**Glycine max Alpha-galactosidase (LOC100804290) [I1L6Y9]**

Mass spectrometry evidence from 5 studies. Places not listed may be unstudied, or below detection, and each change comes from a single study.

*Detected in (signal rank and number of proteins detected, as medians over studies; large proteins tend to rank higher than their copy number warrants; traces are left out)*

• alternative protein food — #520 of 4300 (1 study)
• radicle — #450 of 3100 (1 study)
• root — #1000 of 5500 (1 study)
• seed — #860 of 3500 (1 study)
• leaf — #3100 of 7200 (1 study)